Tomm7 – Mitochondrial import receptor subunit TOM7 homolog in Mus musculus

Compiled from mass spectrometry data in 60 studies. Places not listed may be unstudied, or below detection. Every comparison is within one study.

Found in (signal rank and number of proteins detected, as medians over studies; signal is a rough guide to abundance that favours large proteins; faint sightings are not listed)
• spinal cord stem cell cultures  rank 590 of 7700 (1 study)
• intestine  rank 1400 of 7800 (2 studies, 1300 to 1600)
• skeletal muscle  rank 1800 of 6500 (3 studies, 1700 to 3400)
• pluripotent stem cells  rank 1900 of 7000 (1 study)
• neural progenitor cells  rank 1900 of 6300 (1 study)
• Th17 cells  rank 1400 of 3100 (1 study)
• distal colon  rank 2100 of 6000 (1 study)
• cardiomyocytes  rank 2000 of 5500 (1 study)
• BV-2 cells  rank 2200 of 6100 (2 studies, 1900 to 2500)
• proximal colon  rank 2300 of 5900 (1 study)
• intestinal epithelial cells  rank 2700 of 7300 (1 study)
• ileum  rank 2600 of 6100 (1 study)
• spermatogonia  rank 2900 of 7300 (1 study)
• bEnd.3 cells  rank 2600 of 5600 (1 study)
• spleen  rank 3100 of 8300 (3 studies, 2000 to 3500)
• hepatocytes  rank 2300 of 4200 (2 studies, 980 to 3600)
• striatum  rank 3000 of 7200 (2 studies, 2800 to 3200)
• microglia  rank 2800 of 5800 (3 studies, 1700 to 3900)
• lung  rank 3700 of 8400 (3 studies, 3400 to 4500)
• pancreas  rank 3600 of 7900 (1 study)
• primary myoblasts  rank 3200 of 6000 (1 study)
• brain endothelial cells  rank 3100 of 5800 (2 studies, 2700 to 3500)
• primary neurons  rank 4000 of 9200 (1 study)
• CD8+ T cells  rank 3500 of 6900 (2 studies, 3000 to 3900)
• spermatocytes  rank 3500 of 7000 (1 study)
• round spermatids  rank 3500 of 7000 (1 study)
• embryonic stem cells  rank 3300 of 5900 (4 studies, 410 to 4100)
• ML-1 cells  rank 3600 of 7000 (1 study)
• intestinal organoids  rank 3200 of 5300 (2 studies, 2400 to 4000)
• colon epithelial cells  rank 3600 of 5800 (2 studies, 2900 to 4200)
• Ba/F3 cells  rank 3600 of 5700 (1 study)
• blood myeloid cells  rank 3700 of 6000 (1 study)
• AML cells  rank 3700 of 5600 (1 study)
• MutuDC cells  rank 4200 of 6400 (1 study)
• anterior presomitic mesoderm  rank 4600 of 7500 (1 study)
• posterior presomitic mesoderm  rank 4600 of 7400 (1 study)
• embryonic fibroblasts  rank 5200 of 8900 (2 studies, 4500 to 5900)
• B16-F10 cells  rank 5100 of 7400 (1 study)
• fibroblasts  rank 5300 of 7900 (1 study)

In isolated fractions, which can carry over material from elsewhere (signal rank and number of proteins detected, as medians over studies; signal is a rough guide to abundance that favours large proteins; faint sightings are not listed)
• cortical neuron soma, soma  rank 1200 of 5800 (1 study)
• cortical neuron neurites, neurites  rank 1200 of 4500 (1 study)

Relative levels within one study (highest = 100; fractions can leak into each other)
• fractions of neural stem cells: nucleus 100, whole 84, cytosol 37

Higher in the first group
• 7-nitroindazole vs untreated, in Cntnap2 knockout [cerebral cortex of 6-week-old male mice]: quantified only in Cntnap2 KO + 7-NI (n=4)
• 24 h of epiblast-like cell induction vs untreated [mouse embryonic stem cells (E14TG2a) differentiated towards epiblast-like cells]: 2.6-fold (n=4)
• 48 h of epiblast-like cell induction vs untreated [mouse embryonic stem cells (E14TG2a) differentiated towards epiblast-like cells]: 3.7-fold (n=4)
• 72 h of epiblast-like cell induction vs untreated [mouse embryonic stem cells (E14TG2a) differentiated towards epiblast-like cells]: 2.4-fold (n=4)
• Polrmt knockout vs control [Percoll-purified mitochondria from hearts of mice]: 2.8-fold (n=9)
• Lrpprc knockout vs control at 7 weeks of age [Percoll-purified mitochondria from hearts of mice]: 1.8-fold (n=4)
• IMT vs vehicle, both on a chow diet [ultrapure mitochondria isolated from liver of adult male C57BL/6N mice on a chow diet]: 1.5-fold (n=3)
• zygotene vs leptotene spermatocytes [sorted male germ cells from mouse testis]: 1.6-fold (n=3)
• cold (5 °C) vs thermoneutral (30 °C), 3 weeks [subcutaneous white adipose tissue of male C57BL/6J mice]: 2.1-fold (n=5)

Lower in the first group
• cold (6 °C) for 3 days vs thermoneutrality (30 °C) [crude mitochondrial fraction from brown adipose tissue of adult mice]: quantified only in thermoneutral (n=3)
• cold (6 °C) for 7 days vs thermoneutrality (30 °C) [crude mitochondrial fraction from brown adipose tissue of adult mice]: quantified only in thermoneutral (n=3)
• Usp30 knockout vs wild type, IL-2 maintained [in vitro activated cytotoxic T lymphocytes from mouse, maintained in IL-2]: 11-fold (n=4)
• Usp30 knockout vs wild type, both restimulated with anti-CD3 for 4.5 h [in vitro activated cytotoxic T lymphocytes from mouse, maintained in IL-2]: 5.3-fold (n=4)
• Usp30 knockout vs wild type, both restimulated with anti-CD3 for 4.5 h plus cycloheximide [in vitro activated cytotoxic T lymphocytes from mouse, maintained in IL-2]: 10-fold (n=4)
• differentiated enterocyte-like state (Wnt inhibition with IWP-2) vs crypt-like state (Wnt stimulation with CHIR99021) [mini-gut organoids grown from mouse Lgr5+ intestinal stem cells in Matrigel]: 1.9-fold (n=3)
• differentiated (Wnt inhibition, IWP-2) vs crypt-like (Wnt stimulation, CHIR99021) [mini-gut organoids grown in Matrigel from mouse Lgr5+ intestinal stem cells]: 2.2-fold (n=3)
• unilateral ureteral obstruction vs sham operation [kidney of adult mice]: 1.8-fold (n=5)
• C26 tumour-bearing cachexia vs PBS control, both vehicle-treated [liver of adult male CD2F1 mice]: 1.6-fold (n=4)

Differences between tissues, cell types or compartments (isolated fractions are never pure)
• nucleus vs cytosol [mouse neural stem cells]: 2.7-fold higher (n=4)